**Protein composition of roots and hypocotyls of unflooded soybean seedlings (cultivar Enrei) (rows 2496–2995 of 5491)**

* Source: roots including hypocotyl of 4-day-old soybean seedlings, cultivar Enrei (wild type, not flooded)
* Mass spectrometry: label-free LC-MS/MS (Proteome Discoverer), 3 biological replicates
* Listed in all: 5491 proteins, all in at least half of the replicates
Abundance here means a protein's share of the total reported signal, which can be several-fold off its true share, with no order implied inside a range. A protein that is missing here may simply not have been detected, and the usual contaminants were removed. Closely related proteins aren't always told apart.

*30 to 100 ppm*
gene or accession	description
C6T531	Ribosomal_L18e/L15P domain-containing protein
LOC100788930	4-hydroxy-tetrahydrodipicolinate synthase

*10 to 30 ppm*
gene name	description
accA-2	Acetyl-CoA carboxytransferase
AlaAT2	Alanine aminotransferase 2
ALDH3H4	Aldehyde dehydrogenase
ALDH5F1	Succinate-semialdehyde dehydrogenase
ALDH6B2	Methylmalonate-semialdehyde dehydrogenase (CoA acylating)
argS	Arginyl-tRNA synthetase
atpE	ATP synthase epsilon chain, chloroplastic
B1ACD0	Kunitz trypsin inhibitor p20-1-like protein
C6SVM2	Dehydrin
C6SVS6	HR-like lesion-inducer
C6SW70	Ribosomal protein L30 ferredoxin-like fold domain-containing protein
C6SWE3	Uncharacterized protein
C6SWL0	Glutathione peroxidase
C6SWM4	Phytocyanin domain-containing protein
C6SXL7	SGNH_hydro domain-containing protein
C6T032	Pyrrolidone-carboxylate peptidase
C6T068	MORF/ORRM1/DAG-like MORF domain-containing protein
C6T1X0	Thioredoxin domain-containing protein
C6T2V7	Phytocyanin domain-containing protein
C6T8B0	Elongation factor 1-gamma
C6T8W8	PsbP domain-containing protein
C6T9Q7	ATP-dependent Clp protease proteolytic subunit
C6TAN6	Biotin synthase
C6TAV4	AB hydrolase-1 domain-containing protein
C6TBX2	MHD domain-containing protein
C6TCQ7	Transmembrane protein 184C
C6TD22	Glyco_hydro_19_cat domain-containing protein
C6TE22	PHD domain-containing protein
C6TF02	Aminomethyltransferase
C6TFV2	N-acetyltransferase domain-containing protein
C6TGP8	Ras-related protein RABA5a
C6THI8	EF-hand domain-containing protein
C6THT7	RRM domain-containing protein
C6TJ04	Inositol oxygenase
C6TKZ5	Anamorsin homolog
C6TL93	TPR repeat-containing thioredoxin TDX
C6TLN0	Alpha-galactosidase
C6TM13	LisH domain-containing protein
C6TM75	Isopentenyl-diphosphate Delta-isomerase
C6TMA0	Thylakoid lumenal 17.4 kDa protein, chloroplastic
C6TN22	Uncharacterized protein
C6TNK6	Translocase of chloroplast
cob	Cytochrome b
Cor2	Cold-regulated protein
CYP21	Peptidyl-prolyl cis-trans isomerase
D3G9L7	Ubiquitinyl hydrolase 1
G3ECQ4	Molybdopterin molybdenumtransferase
GLYMA_01G028900	ATP citrate synthase
GLYMA_01G075400	Tr-type G domain-containing protein
GLYMA_01G148700	SET domain-containing protein
GLYMA_01G183500	Protein kinase domain-containing protein
GLYMA_01G245700	J domain-containing protein
GLYMA_02G000900	BolA-like protein
GLYMA_03G230600	DUF538 family protein
GLYMA_03G261100	Component of oligomeric Golgi complex 4
GLYMA_04G016800	HMG box domain-containing protein
GLYMA_04G078500	Uncharacterized protein
GLYMA_04G215400	TLDc domain-containing protein
GLYMA_04G222400	Chalcone-flavonone isomerase family protein
GLYMA_04G233700	Importin N-terminal domain-containing protein
GLYMA_06G135800	60S acidic ribosomal protein P1
GLYMA_06G137800	NAC-A/B domain-containing protein
GLYMA_06G270000	Phytocyanin domain-containing protein
GLYMA_07G206800	Cysteine synthase
GLYMA_07G225500	Uncharacterized protein
GLYMA_08G005600	non-specific serine/threonine protein kinase
GLYMA_08G061200	NAD(P)H dehydrogenase (quinone)
GLYMA_08G093400	Geranylgeranyl pyrophosphate synthase
GLYMA_08G209900	Glutaredoxin domain-containing protein
GLYMA_08G212000	SHSP domain-containing protein
GLYMA_09G120200	DNA topoisomerase (ATP-hydrolyzing)
GLYMA_09G249200	Thioredoxin domain-containing protein
GLYMA_09G258000	Cysteine synthase
GLYMA_10G013400	Vacuolar protein sorting-associated protein 51 homolog
GLYMA_10G069600	Ras-related protein RABA1f
GLYMA_10G150000	CTLH domain-containing protein
GLYMA_10G214000	Ureidoglycolate hydrolase
GLYMA_10G250200	Abhydrolase_3 domain-containing protein
GLYMA_11G039900	PH domain-containing protein
GLYMA_11G091800	zf-CHCC domain-containing protein
GLYMA_12G092900	Uncharacterized protein
GLYMA_12G134800	Phytocyanin domain-containing protein
GLYMA_12G226400	Uncharacterized protein
GLYMA_13G055200	Eukaryotic translation initiation factor 3 subunit M
GLYMA_13G072300	Uncharacterized protein
GLYMA_13G119900	t-SNARE coiled-coil homology domain-containing protein
GLYMA_13G160400	AAI domain-containing protein
GLYMA_13G176300	SHSP domain-containing protein
GLYMA_14G023700	Ubiquitinyl hydrolase 1
GLYMA_14G038200	Cysteine proteinase inhibitor
GLYMA_14G177600	Phytocyanin domain-containing protein
GLYMA_15G052400	Chlorophyll a-b binding protein, chloroplastic
GLYMA_15G089000	Lipase_GDSL domain-containing protein
GLYMA_15G107900	F-ATPase gamma subunit
GLYMA_15G115500	Inositol-1-monophosphatase
GLYMA_15G133700	alpha-glucosidase
GLYMA_15G148900	TCTP domain-containing protein
GLYMA_15G186100	CMP/dCMP-type deaminase domain-containing protein
GLYMA_15G192700	Uncharacterized protein
GLYMA_16G018300	Pyruvate dehydrogenase E1 component subunit alpha
GLYMA_16G023700	Importin N-terminal domain-containing protein
GLYMA_16G037900	Uncharacterized protein
GLYMA_16G043900	Calcium load-activated calcium channel
GLYMA_17G021400	Inosine/uridine-preferring nucleoside hydrolase domain-containing protein
GLYMA_17G053200	RNA helicase
GLYMA_17G091000	Aldedh domain-containing protein
GLYMA_17G099600	AB hydrolase-1 domain-containing protein
GLYMA_17G107900	Uncharacterized protein
GLYMA_17G108400	Fe2OG dioxygenase domain-containing protein
GLYMA_18G021000	alanine--glyoxylate transaminase
GLYMA_18G072500	DNA damage-inducible protein 1
GLYMA_18G187600	Aldo_ket_red domain-containing protein
GLYMA_19G020300	DUF7906 domain-containing protein
GLYMA_19G106800	Glyceraldehyde-3-phosphate dehydrogenase
GLYMA_20G051900	L-ascorbate oxidase
GLYMA_20G054800	Uncharacterized protein
GLYMA_20G065900	Heat shock 70 kDa protein 17
GLYMA_20G188000	Cytochrome P450 77A3
GLYMA_20G191900	Acyl-CoA-binding domain-containing protein
GND	6-phosphogluconate dehydrogenase, decarboxylating
GS1alpha	Glutamine synthetase
IF7GT6	Glycosyltransferase
KASII-B	Beta-ketoacyl-[acyl-carrier-protein] synthase I
LOC100170726	Peroxisomal short-chain dehydrogenase/reductase family protein
LOC100305404	NAK-type protein kinase
LOC100305465	Histone H2A
LOC100305494	Usp domain-containing protein
LOC100305530	Small nuclear ribonucleoprotein G
LOC100305546	Cytochrome b5 heme-binding domain-containing protein
LOC100305603	CMP/dCMP-type deaminase domain-containing protein
LOC100305615	Uncharacterized protein
LOC100305618	RNA ligase/cyclic nucleotide phosphodiesterase family protein
LOC100305635	AAI domain-containing protein
LOC100305679	Remorin C-terminal domain-containing protein
LOC100305716	Uncharacterized protein
LOC100305886	Ferredoxin
LOC100305900	PMEI domain-containing protein
LOC100305975	Small ribosomal subunit protein uS9c
LOC100306093	Glutaredoxin domain-containing protein
LOC100306183	Ribosomal_L18e/L15P domain-containing protein
LOC100306559	PHB domain-containing protein
LOC100499656	Small ribosomal subunit protein bS20c
LOC100499700	Remorin
LOC100499746	Ribosomal protein L35A
LOC100499833	SUI1 domain-containing protein
LOC100499849	Prefoldin subunit 4
LOC100499901	Ubiquitin-fold modifier-conjugating enzyme 1
LOC100499912	Ribosomal_S10 domain-containing protein
LOC100499925	NADH dehydrogenase [ubiquinone] 1 alpha subcomplex subunit 6
LOC100499950	AD domain-containing protein
LOC100499961	N-acetyltransferase domain-containing protein
LOC100500034	FAS1 domain-containing protein
LOC100500054	AP complex subunit sigma
LOC100500317	PSI subunit V
LOC100500499	Early nodulin-93-like
LOC100500583	Ferredoxin
LOC100500606	Signal recognition particle 9 kDa protein
LOC100500620	Uncharacterized protein
LOC100500660	GRAM domain-containing protein
LOC100526848	ADP-ribosylation factor-like protein 5
LOC100527228	Calcyclin-binding protein
LOC100527402	Fiber protein Fb15
LOC100527604	Outer envelope membrane protein 7
LOC100527651	Uncharacterized protein
LOC100527811	Histidinol-phosphatase
LOC100775232	Rab-GAP TBC domain-containing protein
LOC100775285	Uncharacterized protein
LOC100775446	Peptidase A1 domain-containing protein
LOC100775609	CNH domain-containing protein
LOC100775667	GRAM domain-containing protein
LOC100775812	Serine/threonine-protein phosphatase
LOC100775877	F-box domain-containing protein
LOC100775943	Ubiquinone biosynthesis protein
LOC100776048	Serine/threonine-protein phosphatase
LOC100776067	(1->3)-beta-glucan endohydrolase
LOC100776325	Auxin transport protein BIG
LOC100776898	AIG1-type G domain-containing protein
LOC100776903	Aspartyl aminopeptidase
LOC100777131	Glutathione hydrolase
LOC100777153	(S)-2-hydroxy-acid oxidase
LOC100777258	MHD domain-containing protein
LOC100777447	Cysteinyl-tRNA synthetase
LOC100777680	Spermidine hydroxycinnamoyl transferase
LOC100778103	Pept_C1 domain-containing protein
LOC100778302	Arf-GAP domain-containing protein
LOC100778545	Translation initiation factor eIF2B subunit beta
LOC100778616	L-gulonolactone oxidase
LOC100778732	Amidase domain-containing protein
LOC100778892	(1->3)-beta-glucan endohydrolase
LOC100779023	AB hydrolase-1 domain-containing protein
LOC100779132	Hydroxymethylbilane synthase
LOC100779608	TOG domain-containing protein
LOC100779619	Aspartic proteinase
LOC100780005	Uridine kinase
LOC100780043	Methyltransferase
LOC100780174	Uncharacterized protein
LOC100780323	Protein kinase domain-containing protein
LOC100780360	SLH domain-containing protein
LOC100780407	FAS1 domain-containing protein
LOC100780583	VWFA domain-containing protein
LOC100780688	Fn3_like domain-containing protein
LOC100780736	type I protein arginine methyltransferase
LOC100780765	Membrin
LOC100780934	red chlorophyll catabolite reductase
LOC100781247	Amino_oxidase domain-containing protein
LOC100781676	Transketolase
LOC100781742	Membrane-associated 30 kDa protein, chloroplastic
LOC100781897	Mitochondrial Rho GTPase
LOC100781944	Protein kinase domain-containing protein
LOC100782110	Annexin
LOC100782224	Remorin C-terminal domain-containing protein
LOC100782309	Endoplasmic reticulum vesicle transporter C-terminal domain-containing protein
LOC100782502	Dolichyl-diphosphooligosaccharide--protein glycotransferase
LOC100782537	W2 domain-containing protein
LOC100782970	Fe2OG dioxygenase domain-containing protein
LOC100782992	Importin subunit alpha
LOC100783346	NTP_transferase domain-containing protein
LOC100783399	Leucine-rich repeat protein
LOC100783650	AAA domain-containing protein
LOC100783905	Beta-galactosidase
LOC100784003	Phosphatidylinositol-3,4,5-trisphosphate 3-phosphatase
LOC100784059	UBX domain-containing protein
LOC100784083	SEC7 domain-containing protein
LOC100784258	L-ascorbate peroxidase
LOC100784529	Uncharacterized protein
LOC100784849	Peptidase A1 domain-containing protein
LOC100784894	eIF-2B GDP-GTP exchange factor subunit epsilon
LOC100785076	RRM domain-containing protein
LOC100785159	Endoplasmic reticulum transmembrane protein
LOC100785173	Microtubule-associated protein 70-2
LOC100785314	Nucleosome assembly protein
LOC100785402	40S ribosomal protein S17
LOC100785792	Vesicle tethering protein Uso1/P115-like head domain-containing protein
LOC100785827	ATP-dependent Clp protease proteolytic subunit
LOC100785880	Clustered mitochondria protein homolog
LOC100785942	WPP domain-containing protein
LOC100785990	ADP/ATP translocase
LOC100786047	Uncharacterized protein
LOC100786069	Clp R domain-containing protein
LOC100786132	RRM domain-containing protein
LOC100786288	SAP domain-containing protein
LOC100786356	Uncharacterized protein
LOC100786534	Peptidase S59 domain-containing protein
LOC100786652	Late embryogenesis abundant protein LEA-2 subgroup domain-containing protein
LOC100786799	EB_dh domain-containing protein
LOC100786807	Small nuclear ribonucleoprotein-associated protein
LOC100787182	AIR carboxylase
LOC100787551	ATP citrate synthase
LOC100787563	IU_nuc_hydro domain-containing protein
LOC100787570	Cytochrome b561 domain-containing protein
LOC100787614	Trafficking protein particle complex subunit 13
LOC100787814	ABC transporter domain-containing protein
LOC100788164	Aspartate--tRNA ligase
LOC100788174	Protein EXORDIUM-like 2
LOC100788219	J domain-containing protein
LOC100788381	Peptidase_M24 domain-containing protein
LOC100788622	Insulin-degrading enzyme-like 1, peroxisomal
LOC100789077	M20_dimer domain-containing protein
LOC100789286	SIT4 phosphatase-associated family protein
LOC100789764	Phospho-2-dehydro-3-deoxyheptonate aldolase
LOC100789913	Expansin
LOC100790069	Electron transfer flavoprotein subunit beta
LOC100790090	RNA helicase
LOC100790284	Oxidored_FMN domain-containing protein
LOC100790297	(1->3)-beta-glucan endohydrolase
LOC100790693	4HBT domain-containing protein
LOC100791046	Protein ROOT HAIR DEFECTIVE 3 homolog
LOC100791301	Uncharacterized protein
LOC100791472	Signal recognition particle subunit SRP72
LOC100791487	Methyltransferase type 11 domain-containing protein
LOC100791686	GTP cyclohydrolase II
LOC100791908	Mitochondrial carnitine/acylcarnitine carrier-like protein
LOC100792329	Adenylosuccinate synthetase, chloroplastic
LOC100792499	1,4-alpha-glucan branching enzyme
LOC100792523	NAD(P)-bd_dom domain-containing protein
LOC100792624	Transducin beta-like protein 2
LOC100792634	(1->3)-beta-glucan endohydrolase
LOC100792682	Methenyltetrahydrofolate cyclohydrolase
LOC100793028	Chorismate mutase
LOC100793194	Adenylyl cyclase-associated protein
LOC100793289	Endoglucanase
LOC100793566	NADH:ubiquinone reductase (non-electrogenic)
LOC100793750	Helicase ATP-binding domain-containing protein
LOC100793799	NEDD8-activating enzyme E1 regulatory subunit
LOC100793973	Peroxidase
LOC100794017	Pentacotripeptide-repeat region of PRORP domain-containing protein
LOC100794055	Deoxyuridine 5'-triphosphate nucleotidohydrolase
LOC100794176	Alpha-ketoglutarate-dependent dioxygenase AlkB-like domain-containing protein
LOC100794313	Formate dehydrogenase, mitochondrial
LOC100794546	Uncharacterized protein
LOC100794913	HATPase_c domain-containing protein
LOC100795043	Peptidase C14 caspase domain-containing protein
LOC100795192	PEROXIDASE_4 domain-containing protein
LOC100795213	SEC1 family transport protein SLY1
LOC100795390	Actin-related protein 4
LOC100795497	NAD(P)H-hydrate epimerase
LOC100795673	Glycine cleavage system P protein
LOC100795691	Mannosyl-oligosaccharide glucosidase
LOC100795713	VHS domain-containing protein
LOC100795768	Mitogen-activated protein kinase
LOC100795772	Importin N-terminal domain-containing protein
LOC100796187	Protein RETICULATA-RELATED 4, chloroplastic
LOC100796508	BSD domain-containing protein
LOC100796511	ER membrane protein complex subunit 10
LOC100796636	MI domain-containing protein
LOC100796978	Methyltransferase
LOC100796999	SAC domain-containing protein
LOC100797508	Coatomer subunit beta'
LOC100797617	Lipase_GDSL domain-containing protein
LOC100797782	GDP-mannose 4,6-dehydratase
LOC100798264	Uncharacterized protein
LOC100798465	CS domain-containing protein
LOC100798608	Protein kinase domain-containing protein
LOC100798677	Fructose-bisphosphate aldolase
LOC100798700	Uncharacterized protein
LOC100798787	Sucrose-phosphate synthase
LOC100798822	RCK N-terminal domain-containing protein
LOC100799041	Myb-like domain-containing protein
LOC100799142	UDP-glucose 6-dehydrogenase
LOC100799179	Glyco_hydro_18 domain-containing protein
LOC100799213	Epimerase domain-containing protein
LOC100799342	HMA domain-containing protein
LOC100799378	Major facilitator superfamily domain-containing protein 5
LOC100799609	Uncharacterized protein
LOC100799660	Beta-glucosidase
LOC100799793	Malate dehydrogenase
LOC100800000	DUF7906 domain-containing protein
LOC100800199	Abhydrolase_3 domain-containing protein
LOC100800213	Pre-mRNA-processing factor 19
LOC100800253	PNP_UDP_1 domain-containing protein
LOC100800305	Pathogen-related protein
LOC100800630	Uncharacterized protein
LOC100800731	Pentacotripeptide-repeat region of PRORP domain-containing protein
LOC100800747	KH type-2 domain-containing protein
LOC100800870	Methyltransferase type 11 domain-containing protein
LOC100800909	ENTH domain-containing protein
LOC100800946	Metalloenzyme domain-containing protein
LOC100801063	O-fucosyltransferase family protein
LOC100801253	Uncharacterized protein
LOC100801616	Pentacotripeptide-repeat region of PRORP domain-containing protein
LOC100801697	Signal peptide peptidase
LOC100802665	Histidinol dehydrogenase, chloroplastic
LOC100802752	glucomannan 4-beta-mannosyltransferase
LOC100802840	Alpha-galactosidase
LOC100803020	Succinate dehydrogenase [ubiquinone] flavoprotein subunit, mitochondrial
LOC100803142	Chorein_N domain-containing protein
LOC100803187	UDP-glucose 4,6-dehydratase
LOC100803189	Peptidylprolyl isomerase
LOC100803191	ACT domain-containing protein
LOC100803221	DLH domain-containing protein
LOC100803329	Nas2_N domain-containing protein
LOC100803376	TOG domain-containing protein
LOC100803528	PRKCSH domain-containing protein
LOC100803804	NAD(P)H dehydrogenase (quinone)
LOC100803858	Phytocyanin domain-containing protein
LOC100804044	4-coumarate--CoA ligase-like 9
LOC100804065	Cysteine synthase
LOC100804190	LysM domain-containing protein
LOC100804210	Protein kinase domain-containing protein
LOC100804239	Coatomer subunit beta'
LOC100804422	Plasma membrane ATPase
LOC100804496	AB hydrolase-1 domain-containing protein
LOC100804582	Pentacotripeptide-repeat region of PRORP domain-containing protein
LOC100804651	Amine oxidase
LOC100804658	Mannosyl-glycoprotein endo-beta-N-acetylglucosaminidase
LOC100804707	Imidazoleglycerol-phosphate dehydratase
LOC100804855	Uncharacterized protein
LOC100804903	Nucleobase-ascorbate transporter 6
LOC100804915	20 kDa chaperonin, chloroplastic
LOC100804935	Glycosyltransferase
LOC100805096	PLCXc domain-containing protein
LOC100805159	MSP domain-containing protein
LOC100805344	Sucrose synthase
LOC100805393	Magnesium-protoporphyrin IX monomethyl ester (oxidative) cyclase
LOC100805404	Phospholipase A-2-activating protein
LOC100805567	UBC core domain-containing protein
LOC100806021	Uncharacterized protein
LOC100806160	EF-hand domain-containing protein
LOC100806389	Isocitrate lyase
LOC100806482	Glyceraldehyde-3-phosphate dehydrogenase
LOC100806551	alpha-1,2-Mannosidase
LOC100806776	Uncharacterized protein
LOC100807155	RRM domain-containing protein
LOC100807276	Phosphoribosyl-AMP cyclohydrolase
LOC100807329	Serine/threonine-protein phosphatase
LOC100807561	Arf-GAP domain-containing protein
LOC100807617	PKS_ER domain-containing protein
LOC100807759	TMF_TATA_bd domain-containing protein
LOC100807863	Ycf54-like protein
LOC100807875	AMP-binding domain-containing protein
LOC100807968	Ferredoxin--NADP reductase, chloroplastic
LOC100808049	Protein FATTY ACID EXPORT 3, chloroplastic
LOC100808051	Glyco_transf_20 domain-containing protein
LOC100808189	Clathrin heavy chain
LOC100808236	Pectinesterase
LOC100808248	SASA domain-containing protein
LOC100808361	Chorismate mutase
LOC100808473	Gfo/Idh/MocA-like oxidoreductase N-terminal domain-containing protein
LOC100808610	Fe2OG dioxygenase domain-containing protein
LOC100808722	Uncharacterized protein
LOC100809212	Tubulin--tyrosine ligase-like protein 12 SET-like domain-containing protein
LOC100809557	Senescence-associated carboxylesterase 101
LOC100809596	RuvB-like helicase
LOC100809656	Glutamyl-tRNA synthetase
LOC100809706	Peptidase A1 domain-containing protein
LOC100810004	Endo-1,3(4)-beta-glucanase
LOC100810053	Usp domain-containing protein
LOC100810117	Glycosyltransferase
LOC100810160	Protein kinase domain-containing protein
LOC100810278	Eukaryotic translation initiation factor 2A
LOC100810288	DNA-directed RNA polymerase subunit beta
LOC100810307	Uncharacterized protein
LOC100810328	Protein TIC110, chloroplastic
LOC100810735	Vacuolar protein sorting-associated protein 52 A
LOC100810758	Calcium-transporting ATPase
LOC100810799	sterol 14alpha-demethylase
LOC100811267	RRM domain-containing protein
LOC100811525	Riboflavin kinase
LOC100811537	Flavin-containing monooxygenase
LOC100811548	Uncharacterized protein
LOC100811603	ArsA_ATPase domain-containing protein
LOC100811882	TPR_MLP1_2 domain-containing protein
LOC100811968	Translin
LOC100812316	non-specific serine/threonine protein kinase
LOC100812330	Alpha-galactosidase
LOC100812348	Proteasome assembly chaperone 2
LOC100812416	Uncharacterized protein
LOC100812467	Methyltransferase type 11 domain-containing protein
LOC100812583	UTP--glucose-1-phosphate uridylyltransferase
LOC100812597	Peptidylprolyl isomerase
LOC100812643	phospholipid:diacylglycerol acyltransferase
LOC100812743	Uncharacterized protein
LOC100812776	tRNA_edit domain-containing protein
LOC100813027	TPM_phosphatase domain-containing protein
LOC100813077	Protein TIC 100
LOC100813222	Deubiquitinating enzyme MINDY-3
LOC100813414	Lipase_GDSL domain-containing protein
LOC100813503	Transmembrane protein
LOC100813695	Costars domain-containing protein
LOC100813736	RRM domain-containing protein
LOC100814638	Dolichyl-diphosphooligosaccharide--protein glycosyltransferase subunit 1
LOC100814667	ABC transporter B family member 1
LOC100814891	UVR domain-containing protein
LOC100814913	Secretory carrier-associated membrane protein
LOC100814949	Foie-gras_1 domain-containing protein
LOC100815166	alcohol dehydrogenase
LOC100815285	Aspartate carbamoyltransferase
LOC100815300	(1->3)-beta-glucan endohydrolase
LOC100815756	Cupin type-1 domain-containing protein
LOC100815779	COBRA-like protein
LOC100815928	RING-type E3 ubiquitin transferase
LOC100816203	HVA22-like protein
LOC100816500	MI domain-containing protein
LOC100816644	CMP/dCMP-type deaminase domain-containing protein
LOC100816876	UDP-N-acetylglucosamine pyrophosphorylase
LOC100817949	D-3-phosphoglycerate dehydrogenase
LOC100818031	Usp domain-containing protein
LOC100818038	ATP-dependent Clp protease proteolytic subunit
LOC100818132	Coatomer subunit beta'
LOC100818476	PMR5N domain-containing protein
LOC100818815	Mitochondrial glycoprotein
LOC100818985	Trans-cinnamate 4-monooxygenase
LOC100818986	Alba domain-containing protein
LOC100819224	ATP synthase delta chain, chloroplastic
LOC100819231	Methenyltetrahydrofolate cyclohydrolase
LOC100819304	MaoC-like domain-containing protein
LOC100819345	Import inner membrane translocase subunit
LOC100819540	Protein kinase domain-containing protein
LOC100819623	Protein phosphatase 2A structural subunit
LOC100819703	Uncharacterized protein
LOC100820075	Shikimate O-hydroxycinnamoyltransferase
LOC100820077	Uncharacterized protein
LOC100820115	EGF_CA domain-containing protein
LOC100820242	DEP domain-containing protein
LOC100820246	Cytosolic Fe-S cluster assembly factor NBP35
LOC100820521	GrpE protein homolog
LOC100820599	Exo84_C domain-containing protein
LOC106794116	RRM domain-containing protein
LOC106794117	RNA helicase
LOC106796585	Uncharacterized protein
LOC547601	DUF3700 domain-containing protein
MAPK2	Mitogen-activated protein kinase
MP2	Late embryongenesis abundant protein
P04670	Uricase-2 isozyme 1
PAL2.2	Phenylalanine ammonia-lyase
PAP25	Purple acid phosphatase
PM22	Seed maturation protein PM22
Q4JR83	Pyridoxal kinase
RCAalpha	Alpha-form rubisco activase
rpl2-A	Large ribosomal subunit protein uL2cz
rps19	Small ribosomal subunit protein uS19c
rps3	Small ribosomal subunit protein uS3c
rps4	Small ribosomal subunit protein uS4c
sas3	Asparagine synthetase [glutamine-hydrolyzing]
SEOf	Sieve element occlusion f
SFERH-2	Ferritin
SGF14e	SGF14e
SGF14n	SGF14n